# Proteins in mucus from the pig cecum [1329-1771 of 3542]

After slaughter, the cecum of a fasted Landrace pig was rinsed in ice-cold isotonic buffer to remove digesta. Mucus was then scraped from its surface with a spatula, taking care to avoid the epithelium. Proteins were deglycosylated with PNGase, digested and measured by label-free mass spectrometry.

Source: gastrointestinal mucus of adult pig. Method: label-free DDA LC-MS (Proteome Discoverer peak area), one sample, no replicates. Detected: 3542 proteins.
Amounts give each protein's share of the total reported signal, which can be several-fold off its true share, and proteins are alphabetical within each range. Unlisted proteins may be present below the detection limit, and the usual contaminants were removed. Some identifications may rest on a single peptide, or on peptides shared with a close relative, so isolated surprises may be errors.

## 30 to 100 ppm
gene_name	protein_id	protein_name
A0A287BRW3	A0A287BRW3	Ribosomal protein L15
A0A480RQR3	A0A480RQR3	Arylamine N-acetyltransferase 1 isoform b
AARS2	A0A5G2QS62	Alanyl-tRNA synthetase 2, mitochondrial
ABCC4	I3L955	Uncharacterized protein
ABCD3	A0A5G2Q7A9	ATP binding cassette subfamily D member 3
ABCE1	A0A5G2QNL9	ATP binding cassette subfamily E member 1
ABCF1	K7GL02	ATP-binding cassette sub-family F member 1
ABHD16A	A0A287AWB5	Abhydrolase domain containing 16A
ACBD3	I3LPF1	ACB domain-containing protein
ACOT9	A0A480V3W7	Acyl-CoA thioesterase 9
ACP2	A0A287A023	Uncharacterized protein
ACSF3	A0A287A933	Acyl-CoA synthetase family member 3
ADD1	F1S8P9	Adducin 1
ADH1C	A0A5G2QGP7	Uncharacterized protein
ADK	A0A5G2RCX2	Adenosine kinase
ADNP	A5GHK7	Activity dependent neuroprotector homeobox
ADRM1	A0A287AW94	Adhesion regulating molecule 1
AGK	A0A5G2QX81	Acylglycerol kinase
AHCYL1	A0A5G2QQD1	Adenosylhomocysteinase like 1
AIFM2	A0A287BKN9	Apoptosis inducing factor mitochondria associated 2
AIMP1	A0A5K1VI30	Aminoacyl tRNA synthetase complex interacting multifunctional protein 1
AK3	A0A5G2QPK4	Adenylate kinase 3
ALDH5A1	A0A5G2QIN8	Uncharacterized protein
AMH	A0A5G2QRS3	Muellerian-inhibiting factor
AP1M1	A0A287AHA6	AP-1 complex subunit mu-1
AP1M2	I3LE99	AP-1 complex subunit mu-2
AP3D1	M3VK02	AP-3 complex subunit delta-1 isoform 3
APTX	A0A5G2R8D5	Aprataxin
ARRB1	F1SUN0	Arrestin beta 1
ASNS	F6Q1M2	Asparagine synthetase [glutamine-hydrolyzing]
ASPH	I3LIP6	Aspartate beta-hydroxylase
ATL1	A0A5G2QSP4	Atlastin GTPase 1
ATL2	A0A286ZMD2	Atlastin GTPase 2
ATP6V0A1	A0A5G2Q7E4	ATPase H+ transporting V0 subunit a1
ATP6V1E1	A0A287AIQ8	ATPase H+ transporting V1 subunit E1
AZU1	P80015	Azurocidin
BASP1	A0A287ALA0	Uncharacterized protein
BCKDHA	F1RHA0	2-oxoisovalerate dehydrogenase subunit alpha
BLMH	F1RN71	Bleomycin hydrolase
BPNT1	A0A287A722	3'(2'), 5'-bisphosphate nucleotidase 1
BPNT2	F1RT67	Golgi-resident adenosine 3',5'-bisphosphate 3'-phosphatase
BRD3	A0A480YGR8	Bromodomain containing 3
BRD4	I3L6E5	Bromodomain containing 4
BROX	A0A287AAM4	BRO1 domain and CAAX motif containing
BSPRY	I3LPW1	B box and SPRY domain-containing protein isoform 2
C1QC	A0A286ZSJ7	Complement C1q C chain
C4BPA	A0A287A7D4	Uncharacterized protein
C7	A0A5G2QSU4	Complement component C7
C9	A0A287BH90	MACPF domain-containing protein
CAB39L	A0A286ZRA7	Calcium binding protein 39 like
CACYBP	A0A5G2QG77	Calcyclin binding protein
CALD1	A0A286ZUH0	Caldesmon 1
CAND1	A0A5G2RAC7	Cullin associated and neddylation dissociated 1
CAPRIN1	A0A287BHR0	Cell cycle associated protein 1
CAV2	Q2QLE2	Caveolin-2
CAVIN2	I3LDR9	Caveolae associated protein 2
CBX5	F2Z5T3	Chromobox 5
CCDC43	F1RQZ4	Coiled-coil domain containing 43
CCDC47	I3LAE8	Coiled-coil domain containing 47
CCDC58	A0A5G2QWQ4	Coiled-coil domain containing 58
CCT6A	A0A5G2QHR6	Uncharacterized protein
CD47	A0A286ZZK2	Leukocyte surface antigen CD47
CD5L	A0A287AE58	Uncharacterized protein
CDC42BPB	A0A286ZVP2	CDC42 binding protein kinase beta
CDHR2	A0A5G2RLG3	Cadherin related family member 2
CDHR5	A0A5G2R633	Cadherin related family member 5
CDK11B	A0A5G2QF59	Uncharacterized protein
CELA1	A0A5G2QIP4	Chymotrypsin-like elastase family member 1
CELA2A	P08419	Chymotrypsin-like elastase family member 2A
CGAS	I3LM39	Cyclic GMP-AMP synthase
CHGA	F1SD66	Chromogranin-A
CHMP3	A0A5G2QU03	Uncharacterized protein
CHMP4C	I3LG19	Charged multivesicular body protein 4C
CHST4	F1S3D0	Sulfotransferase
CISD2	F1S108	CDGSH iron sulfur domain 2
CLPP	A0A286ZRL1	ATP-dependent Clp protease proteolytic subunit
CLRN3	F1SDK6	Clarin 3
CLU	Q29549	Clusterin
CLUH	A0A286ZPZ5	Clustered mitochondria protein homolog
CNOT1	I3LIC6	CCR4-NOT transcription complex subunit 1
COL14A1	A0A5G2QZ02	Collagen type XIV alpha 1 chain
COQ6	A0A287ASX8	Ubiquinone biosynthesis monooxygenase COQ6, mitochondrial
CPD	F1RN68	Carboxypeptidase D
CPT1A	F1RY67	Uncharacterized protein
CRKL	F1RKX9	CRK like proto-oncogene, adaptor protein
CRYL1	A0A287B6X3	Lambda-crystallin homolog
CRYZ	F6Q2A5	Quinone oxidoreductase
CSK	F1SJ27	Tyrosine-protein kinase
CSRP1	A0A5G2QQY5	Cysteine and glycine rich protein 1
CTRB2	A0A5G2QSL2	Uncharacterized protein
CTTN	A0A287BKR0	Cortactin
CYB561D2	F1SJ21	Cytochrome b561 family member D2
CYB5B	F1S393	Cytochrome b5 heme-binding domain-containing protein
CYBB	P52649	NADPH oxidase 2
DAP3	F1RLM2	Death associated protein 3
DDB1	F1RIE2	Damage specific DNA binding protein 1
DDRGK1	A0A287BDR8	Uncharacterized protein
DECR1	A0A5G2QV44	Uncharacterized protein
DEK	F1RUH5	DEK proto-oncogene
DENR	F1REW9	Density-regulated protein
DHCR7	I3LKI5	7-dehydrocholesterol reductase
DHDH	Q9TV69	Trans-1,2-dihydrobenzene-1,2-diol dehydrogenase
DMXL1	I3LDN4	Dmx like 1
DNAJC6	A0A287AJK8	DnaJ heat shock protein family (Hsp40) member C6
DNAJC8	A0A286ZJL8	DnaJ heat shock protein family (Hsp40) member C8
DOCK9	A0A287A5R6	Dedicator of cytokinesis 9
DPP3	F1RU52	Dipeptidyl peptidase 3
DPYSL3	F1RLZ7	Dihydropyrimidinase like 3
DTD2	I3LU71	D-aminoacyl-tRNA deacylase 2
DUOXA2	F1SN41	Uncharacterized protein
ECE1	A0A5G2RMY7	Endothelin converting enzyme 1
ECI2	F1RWZ4	Enoyl-CoA delta isomerase 2
EDC4	F1S2J4	Enhancer of mRNA decapping 4
EIF2A	F1SJN5	Eukaryotic translation initiation factor 2A
EIF3H	F1S1J9	Eukaryotic translation initiation factor 3 subunit H
EIF3I	F1SV90	Eukaryotic translation initiation factor 3 subunit I
EIF3J	A0A5G2R3H6	Eukaryotic translation initiation factor 3 subunit J
EIF4E	A0A5G2RC36	Eukaryotic translation initiation factor 4E
EIF4G2	A0A5G2R593	Eukaryotic translation initiation factor 4 gamma 2
EML4	A0A287AUD1	EMAP like 4
EMP3	I3LIF1	Epithelial membrane protein 3
ENPEP	Q95334	Glutamyl aminopeptidase
EPB41	F1STL6	Erythrocyte membrane protein band 4.1
EPHX2	F1RJS3	Bifunctional epoxide hydrolase 2
EPS8L2	A0A286ZVR9	EPS8 like 2
EPS8L3	A0A5G2R468	EPS8 like 3
ERLEC1	A0A287ARF1	Endoplasmic reticulum lectin 1
ERO1A	B6CVD7	ERO1-like protein alpha
ESD	Q9GJT2	S-formylglutathione hydrolase
ESYT2	A0A287BCJ5	Extended synaptotagmin 2
EWSR1	A0A5G2QY94	EWS RNA binding protein 1
EXOC2	A0A287B041	Exocyst complex component 2
F11R	A0A5K1V5T2	Uncharacterized protein
F13A1	K7GQL2	Coagulation factor XIII A chain
FANCI	A0A287BNR3	FA complementation group I
FAR1	A0A287AF29	Fatty acyl-CoA reductase
FARSB	I3LUM8	B5 domain-containing protein
FAXC	A0A287B6T3	Ubiquinone biosynthesis O-methyltransferase, mitochondrial
FBP1	A0A287BJI2	Fructose-1,6-bisphosphatase 1
FCHO2	A0A286ZT03	FCH domain only 2
FDXR	A0A5G2R2G5	Ferredoxin reductase
FHL1	K7GSI9	Four and a half LIM domains 1
FHL2	A0A287AH53	Four and a half LIM domains 2
FKBP3	I3LR51	Peptidylprolyl isomerase
FKBP5	A0A287AQB9	Peptidylprolyl isomerase
FLACC1	F1SI35	Flagellum associated containing coiled-coil domains 1
FLII	A0A287BPH8	FLII actin remodeling protein
FUCA1	A0A287BQ35	Alpha-L-fucosidase
FYN	F1RZM8	Tyrosine-protein kinase
GABPA	A0A286ZW39	GA binding protein transcription factor subunit alpha
GAK	A0A5G2R4P6	Cyclin G associated kinase
GALK2	A0A286ZPC6	Galactokinase 2
GALNT1	F1SAI6	Polypeptide N-acetylgalactosaminyltransferase
GALNT12	F1SSE9	Polypeptide N-acetylgalactosaminyltransferase
GALNT3	F1RPN0	Polypeptide N-acetylgalactosaminyltransferase
GATAD2A	A0A286ZYU3	GATA zinc finger domain containing 2A
GATAD2B	A0A287AQH0	GATA zinc finger domain containing 2B
GCLC	F1RZV7	Glutamate--cysteine ligase catalytic subunit isoform X3
GCN1	F1RJK5	GCN1 activator of EIF2AK4
GGH	A0A286ZMB2	Folate gamma-glutamyl hydrolase
GIMAP4	K9IVM5	GTPase IMAP family member 4
GLO1	I3LDM7	Lactoylglutathione lyase
GM2A	A0A5G2QVV6	GM2 ganglioside activator
GMPPA	I3LUP1	Mannose-1-phosphate guanylyltransferase regulatory subunit alpha
GNAO1	A0A287A9G3	G protein subunit alpha o1
Gne	Q30E20	Bifunctional UDP-N-acetylglucosamine 2-epimerase/N-acetylmannosamine kinase isoform X1
GOLGA7	A0A5G2QGA7	Golgin A7
GOLIM4	A0A287ALS5	Golgi integral membrane protein 4
GPAA1	F1RSN2	Glycosylphosphatidylinositol anchor attachment 1
GPR108	F1SCN1	G protein-coupled receptor 108
GSPT1	I3LNK5	Eukaryotic peptide chain release factor GTP-binding subunit ERF3A isoform 1
GSS	F1S4X9	Glutathione synthetase
GUK1	P31006	Guanylate kinase
GUSB	A0A2C9F3C0	Beta-glucuronidase
HARS	F1RGD9	Histidyl-tRNA synthetase
HCK	A0A287BSA9	HCK proto-oncogene, Src family tyrosine kinase
HK2	A0A5G2R6R1	Hexokinase-2
HMGCR	F1S2I4	3-hydroxy-3-methylglutaryl coenzyme A reductase
HMGN1	A0A5G2QVB0	Uncharacterized protein
HOOK2	F1SDY0	Hook microtubule tethering protein 2
HSPB6	F1RM62	Heat shock protein family B (small) member 6
HTRA2	A0A287A6X5	HtrA serine peptidase 2
IARS	A0A287A4W5	Isoleucine--tRNA ligase, cytoplasmic
IGF2BP2	K7GQW0	Insulin like growth factor 2 mRNA binding protein 2
ILK	A0A287A8C3	Integrin linked kinase
IMPA1	A0A5G2Q9Z0	Inositol monophosphatase 1
INF2	A0A286ZUJ0	Uncharacterized protein
IPO5	F1RP44	Uncharacterized protein
IPO7	I3LDM3	Importin-7
IQGAP3	A0A287AJJ6	IQ motif containing GTPase activating protein 3
ITGAV	A0A5G2R889	Integrin subunit alpha V
ITIH4	A0A5G2QEW1	Inter-alpha-trypsin inhibitor heavy chain H4
JMJD6	A0A287BSV9	Jumonji domain containing 6, arginine demethylase and lysine hydroxylase
KIF13B	F1RJP9	Kinesin-like protein
KPNA3	A0A5G2R9E6	Karyopherin subunit alpha 3
KPNA6	A0A287AEI6	Importin subunit alpha
LAMTOR3	F2Z5B8	Late endosomal/lysosomal adaptor, MAPK and MTOR activator 3
LARS	A0A5G2R6F2	Leucyl-tRNA synthetase
LARS2	A0A5G2QCW2	Leucyl-tRNA synthetase 2, mitochondrial
LGALS2	I3LBA9	Galectin
LIMS1	A0A5G2RHN2	Uncharacterized protein
LIN7C	A0A5G2QBW9	Lin-7 homolog C, crumbs cell polarity complex component
LNPEP	F1RNT9	Uncharacterized protein
LOC100153359	A0A5G2QUH8	Multidrug resistance-associated protein 4
LOC100518860	A0A287ACD3	Multidrug resistance-associated protein 4
LOC100520329	A0A286ZI83	Amine oxidase
LOC100522130	A0A5G2R332	Fumarylacetoacetase-like C-terminal domain-containing protein
LOC100522551	F1S454	Sulfotransferase
LOC100523213	F1RL06	Ig-like domain-containing protein
LOC100523670	F1SGI4	IF rod domain-containing protein
LOC100621639	I3LK01	IF rod domain-containing protein
LOC102158679	F1RH87	Uncharacterized protein
LPCAT1	F1S029	Lysophosphatidylcholine acyltransferase 1
LPCAT3	A0A481BA38	Lysophosphatidylcholine acyltransferase 3
LPXN	I3LNC5	Leupaxin
LRRC47	A0A287AYY7	Leucine rich repeat containing 47
LSM4	A0A5G2RE37	LSM4 homolog, U6 small nuclear RNA and mRNA degradation associated
LUZP1	I3LNF8	Leucine zipper protein 1
MAD1L1	A0A287BNC2	Mitotic arrest deficient 1 like 1
MAPK14	A0A5G2R9K2	Mitogen-activated protein kinase 14
MARK2	A0A287ACD4	Non-specific serine/threonine protein kinase
MAT2A	I3LJR6	S-adenosylmethionine synthase
MAT2B	A0A5G2QIU8	Methionine adenosyltransferase 2B
MBOAT7	F1RNH0	Membrane bound O-acyltransferase domain containing 7
MCM3	I3L7E5	DNA helicase
ME2	A0A286ZNS2	Malic enzyme 2
METAP1	A0A287BQW1	Methionine aminopeptidase
MGAM	A0A287A042	Maltase-glucoamylase
MIA3	A0A480RSB2	MIA SH3 domain ER export factor 3
MICOS13	A1XQR7	MICOS complex subunit MIC13
MMUT	A0A287BA08	Methylmalonyl-CoA mutase, mitochondrial
MOB1A	A0A287AXK4	MOB kinase activator 1A
MOGS	K7N7E7	Mannosyl-oligosaccharide glucosidase
MPDU1	F6Q635	Mannose-P-dolichol utilization defect 1 protein isoform 1
MRPL34	A0A287A119	Mitochondrial ribosomal protein L34
MRPL38	F1RW03	39S ribosomal protein L38, mitochondrial
MRPL45	I3LGM5	Mitochondrial ribosomal protein L45
MRPL46	F1SRT0	39S ribosomal protein L46, mitochondrial
MRPS10	F1RUU2	Mitochondrial ribosomal protein S10
MRPS16	A0A480JTD7	28S ribosomal protein S16, mitochondrial
MRPS18A	A0A5G2R5D8	Mitochondrial ribosomal protein S18A
MRPS22	A0A5G2QDD9	Mitochondrial ribosomal protein S22
MRPS33	A0A287AAU7	Mitochondrial ribosomal protein S33
MRPS9	I3LU08	28S ribosomal protein S9, mitochondrial
MTAP	F1SNK3	S-methyl-5'-thioadenosine phosphorylase
MTARC2	A0A481BCG1	Mitochondrial amidoxime reducing component 2
MTX2	A0A5G2RKU5	Metaxin-2
MUL1	I3LH19	Mitochondrial E3 ubiquitin protein ligase 1
MVD	A0A287AB49	Diphosphomevalonate decarboxylase
MYO1E	A0A287BEA3	Myosin IE
MYO5A	A0A287B0R6	Myosin VA
NAALADL2	A0A480QLP9	Inactive N-acetylated-alpha-linked acidic dipeptidase-like protein 2
NCK1	A0A287BMS5	Cytoplasmic protein
NCKAP1L	A0A287BK88	NCK associated protein 1 like
NCSTN	A0A286ZSI3	Nicastrin
NDUFAB1	A0A287AAR5	NADH:ubiquinone oxidoreductase subunit AB1
NDUFB3	A0A287AS93	NADH:ubiquinone oxidoreductase subunit B3
NELFB	A0A287BM68	Uncharacterized protein
NHP2	A0A287BMH8	Ribonucloprotein
NME3	F1RG17	Nucleoside diphosphate kinase
NOSIP	A0A5G2QVZ0	Nitric oxide synthase interacting protein
NOSTRIN	A0A5G2QEY8	Nitric oxide synthase trafficking
NOX1	F1S1M0	NADPH oxidase 1
NPTN	A0A287BAZ0	Neuroplastin
NRAS	Q2MJK3	GTPase NRas
NSDHL	F1S2D0	NAD(P) dependent steroid dehydrogenase-like
NSFL1C	A0A5G2R8G1	NSFL1 cofactor
NSUN2	A0A5G2QRK5	NOP2/Sun RNA methyltransferase 2
NT5C	I3LQS2	5', 3'-nucleotidase, cytosolic
NUDCD2	A0A287APJ0	NudC domain containing 2
NUP155	A0A5G2QL53	Nucleoporin 155
OAS2	A0A5G2QPJ5	2'-5'-oligoadenylate synthetase 2
OGFR	A0A287AST1	Opioid growth factor receptor
OGT	K7GSL3	UDP-N-acetylglucosamine--peptide N-acetylglucosaminyltransferase 110 kDa subunit
OLA1	A0A5G2RH83	Obg like ATPase 1
OPA1	A0A287AAF5	OPA1 mitochondrial dynamin like GTPase
OSTF1	Q8MJ49	Osteoclast-stimulating factor 1
OXSR1	A0A5G2Q8F9	Serine/threonine-protein kinase OSR1
P12067	P12067	Lysozyme C-1
PAF1	A0A5G2R544	PAF1 homolog, Paf1/RNA polymerase II complex component
PAFAH1B1	A0A480UJL5	Platelet-activating factor acetylhydrolase IB subunit alpha
PCNA	A0A287ABG2	Proliferating cell nuclear antigen
PCYOX1	A0A5G2R787	Prenylcysteine oxidase 1
PDAP1	A0A5G2QR13	PDGFA associated protein 1
PDCD10	F2Z5R5	Programmed cell death 10
PDCD4	A0A5G2R4R5	Programmed cell death 4
PDHX	F1SGT3	Dihydrolipoamide acetyltransferase component of pyruvate dehydrogenase complex
PDIA5	A0A5G2R9R6	Protein disulfide isomerase family A member 5
PEA15	A0A287AGA5	Proliferation and apoptosis adaptor protein 15
PEPD	I3LR43	Peptidase D
PFDN1	A0A5G2QVG1	Prefoldin subunit 1
PFKM	A0A287B7N8	ATP-dependent 6-phosphofructokinase
PGM3	A0A5G2QWV3	Phosphoacetylglucosamine mutase
PGRMC1	Q95250	Membrane-associated progesterone receptor component 1
PIP4K2A	F1RVI6	Phosphatidylinositol 5-phosphate 4-kinase type-2 alpha
PIP4K2C	F1SKH6	Phosphatidylinositol-5-phosphate 4-kinase type 2 gamma
PLAA	A0A287AFA4	Phospholipase A2 activating protein
PLEKHA6	A0A5G2QDE2	Pleckstrin homology domain containing A6
PLIN3	A0A287BN49	Perilipin
PNN	A0A287AI71	Uncharacterized protein
PNP	A0A287AM78	Purine nucleoside phosphorylase
PPP1R7	F1SI09	Uncharacterized protein
PPP2CA	P67776	Serine/threonine-protein phosphatase 2A catalytic subunit alpha isoform
PPP2R5D	A0A287BGB1	Protein phosphatase 2 regulatory subunit B'delta
PREP	P23687	Prolyl endopeptidase
PRKACA	A0A287ACC3	cAMP-dependent protein kinase catalytic subunit alpha
PRKACB	P05383	cAMP-dependent protein kinase catalytic subunit beta
PRKAR1A	A0A287AKY1	cAMP-dependent protein kinase type I-alpha regulatory subunit
PRKCA	F1RV14	Protein kinase C alpha
PRKCI	A0A287B5V4	Protein kinase C
PRPF4	I3LDL8	Pre-mRNA processing factor 4
PRPS1	A0A5G2QV35	Uncharacterized protein
PSMA1	F2Z5L7	Proteasome subunit alpha type
PSMA3	A0A5G2R2Y1	Proteasome subunit alpha 3
PSMA4	A0A5G2R1I2	Proteasome subunit alpha 4
PSMA6	A0A5G2R7J8	Uncharacterized protein
PSMA7	A0A287AT18	Proteasome subunit alpha type
PSMB6	F1RFV5	Proteasome subunit beta
PSMD13	F1RGC9	Proteasome 26S subunit, non-ATPase 13
PSMD5	A0A5G2RF17	Proteasome 26S subunit, non-ATPase 5
PSMD7	A0A287AEH0	Proteasome 26S subunit, non-ATPase 7
PTGFRN	F1SAY0	Prostaglandin F2 receptor inhibitor
PTPRC	F1S5F1	Protein tyrosine phosphatase receptor type C
PUF60	A0A287BBR9	Poly(U) binding splicing factor 60
PURA	A0A5G2RGK0	Purine rich element binding protein A
PYCR3	A0A287B3A8	Pyrroline-5-carboxylate reductase
PYGB	A0A5G2QYQ7	Glycogen phosphorylase B
PYM1	A0A286ZPX7	PYM homolog 1, exon junction complex associated factor
RAB33B	A0A5G2QRP8	RAB33B, member RAS oncogene family
RAB43	A0A286ZPT3	RAB43, member RAS oncogene family
RAB5A	Q06AU6	Ras-related protein Rab-5A
RANBP1	A0A287BA60	RAN binding protein 1
RASSF4	I3LMU2	Ras association domain family member 4
RBM12	I3LUZ1	Uncharacterized protein
RBM3	I3L5X7	Uncharacterized protein
RCC1	A0A286ZI92	Regulator of chromosome condensation 1
RCN1	F1SGP8	Reticulocalbin-1
RELCH	A0A287AQ39	LisH domain and HEAT repeat-containing protein KIAA1468 homolog isoform X4
RRM1	A0A5G2QL80	Ribonucleotide reductase catalytic subunit M1
RTF2	A0A2C9F3G9	Replication termination factor 2
S100A12	P80310	Protein S100-A12
SAFB	A0A5G2R206	Scaffold attachment factor B
SBNO1	A0A287ALH0	Protein strawberry notch homolog 1 isoform 1
SCAMP4	A0A5G2RAH0	Secretory carrier membrane protein 4
SCIN	A0A287AE16	Adseverin
SCO1	F1SS60	SCO cytochrome c oxidase assembly protein 1
SEC11A	A0A5G2R563	SEC11 homolog A, signal peptidase complex subunit
SEC24C	A0A5G2RK54	SEC24 homolog C, COPII coat complex component
SEC31A	A0A287B0H0	SEC31 homolog A, COPII coat complex component
SEC62	I3LND2	Translocation protein SEC62
SEL1L	A0A287A3J4	SEL1L adaptor subunit of ERAD E3 ubiquitin ligase
SEPTIN6	K7GQ44	Septin 6
SEPTIN7	A0A286ZW33	Septin 7
SEPTIN8	F1RJU9	Septin 8
SERPINA1	F1SCF0	Alpha-1-antitrypsin
SERPINF2	A0A5G2RFF8	Serpin family F member 2
SERPINH1	A0A286ZRU9	SERPIN domain-containing protein
SFXN1	A5A761	Sideroflexin-1
SGTA	A0A5G2QXK3	Small glutamine rich tetratricopeptide repeat containing alpha
SH3BP1	A0A5G2R0D9	Uncharacterized protein
SH3GLB1	D0G7F3	SH3 domain containing GRB2 like, endophilin B1
SLC1A5	F1RM08	Amino acid transporter
SLC22A18	A0A5G2QPZ1	Solute carrier family 22 member 18
SLC25A11	A0A287AN76	Mitochondrial 2-oxoglutarate/malate carrier protein isoform 1
SLC30A7	F6Q4K6	Uncharacterized protein
SLC35A2	A0A287BKS6	Solute carrier family 35 member A2
SLC39A14	A0A5G2QII9	Solute carrier family 39 member 14
SLC7A5	K9IVK6	Large neutral amino acids transporter small subunit 1
SMC3	F2Z5G2	Structural maintenance of chromosomes protein
SMC4	A0A287B7L0	Structural maintenance of chromosomes protein
SNRPB2	Q06A96	U1 small nuclear ribonucleoprotein A
SNRPF	F1SQR4	Sm domain-containing protein
SNX5	A0A287A6M6	PX domain-containing protein
SNX9	I3LSD1	Sorting nexin
SPR	A0A286ZKH3	Sepiapterin reductase
SPTLC1	A0A5G2RJ17	Serine palmitoyltransferase long chain base subunit 1
SPTLC2	F1SE08	Serine palmitoyltransferase long chain base subunit 2
SRP14	F1SS29	Signal recognition particle 14
SRP68	A0A5G2RD86	Signal recognition particle 68
SRPK1	A0A286ZWV2	SRSF protein kinase 1
SRPRB	A0A5G2QD86	SRP receptor subunit beta
SRSF9	F1RJJ0	Uncharacterized protein
SSBP1	F1SRQ7	Single stranded DNA binding protein 1
SSH3	A0A287B639	Slingshot protein phosphatase 3
SSR3	I3LGD6	Signal sequence receptor subunit 3
SSRP1	A0A286ZSH4	FACT complex subunit SSRP1
STK4	A0A5G2QYL8	Serine/threonine kinase 4
STT3B	F1RRF2	STT3 oligosaccharyltransferase complex catalytic subunit B
STX12	A0A5G2QFC9	Uncharacterized protein
STX4	A0A480S909	Syntaxin 4
STX7	F1S3P8	Syntaxin 7
STXBP3	F1S580	Syntaxin binding protein 3
TAF5	F1S845	TATA-box binding protein associated factor 5
TAOK3	F1RKG9	TAO kinase 3
TAP1	A0A5G2RAR7	Transporter 1, ATP binding cassette subfamily B member
TFG	A0A5G2QBI5	Trafficking from ER to golgi regulator
THOC7	A0A5G2QLS4	THO complex 7
THYN1	A0A5G2RAH1	Thymocyte nuclear protein 1
TIMM50	A0A480LC98	Mitochondrial import inner membrane translocase subunit TIM50
TIPRL	A0A5G2R902	TOR signaling pathway regulator
TJAP1	F1RRJ1	Tight junction associated protein 1
TJP3	A0A286ZIW4	Tight junction protein 3
TM9SF2	K9IVV3	Transmembrane 9 superfamily member
TMED5	F1S533	GOLD domain-containing protein
TMEM97	I3LTW0	Transmembrane protein 97
TMX1	A0A5G2QYQ1	Thioredoxin-related transmembrane protein 1
TNPO1	A0A287ATU4	Transportin 1
TNPO3	A0A287AXL5	Transportin 3
TOMM7	A1XQS2	Mitochondrial import receptor subunit TOM7 homolog
TOMM70	A0A480UKD4	Mitochondrial import receptor subunit TOM70
TOP2A	O46374	DNA topoisomerase 2-alpha
TOR1AIP2	A0A287A1G9	Torsin 1A interacting protein 2
TPP2	F1RLQ9	Tripeptidyl peptidase 2
TPT1	P61288	Translationally-controlled tumor protein
TRAM1	A0A287BDF6	Translocating chain-associated membrane protein
TRIM22	F1RLV7	Tripartite motif containing 22
TRMT10C	F1SL15	tRNA methyltransferase 10C, mitochondrial RNase P subunit
TWF2	A0A5G2Q7I8	Twinfilin actin binding protein 2
TXNDC12	A0A481A893	Thioredoxin domain containing 12
U2AF2	A0A481APG3	U2 snRNP auxiliary factor large subunit
U2SURP	A0A287BSM7	U2 snRNP associated SURP domain containing
UAP1	A0A480KKH4	UDP-N-acetylglucosamine pyrophosphorylase 1
UBE2J1	F1S0C9	UBIQUITIN_CONJUGAT_2 domain-containing protein
UBE4A	A0A5G2QH63	Uncharacterized protein
UBTF	A0A286ZVU7	Upstream binding transcription factor
UBXN4	A0A5G2QFE2	UBX domain protein 4
UFSP2	F1RZQ3	UFM1 specific peptidase 2
USP14	A0A5G2R2E3	Ubiquitin specific peptidase 14
USP7	F1RKZ6	Ubiquitin specific peptidase 7
VPS13A	A0A5G2QRA3	Vacuolar protein sorting 13 homolog A
VPS25	A0A287AAM6	Vacuolar protein sorting 25 homolog
VPS4A	A0A5G2RG39	Uncharacterized protein
VPS51	F1RQT6	VPS51 subunit of GARP complex
WDR55	F1RGE2	WD repeat-containing protein 55
WDR74	A0A287B0L5	WD repeat-containing protein 74 isoform X3
XPNPEP1	K9IVF7	X-prolyl aminopeptidase (Aminopeptidase P) 1, soluble
XPO7	I3LJC4	Exportin 7
YARS2	A0A287AX38	Tyrosine--tRNA ligase
YES1	A0A287BQX1	Tyrosine-protein kinase
YTHDF2	A0A287AD32	YTH N6-methyladenosine RNA binding protein 2
YTHDF3	A0A287B6U9	YTH N6-methyladenosine RNA binding protein 3
ZC3HAV1	A0A286ZZJ3	Zinc finger CCCH-type antiviral protein 1 isoform 1
ZFR	A0A287BAB1	Zinc finger RNA binding protein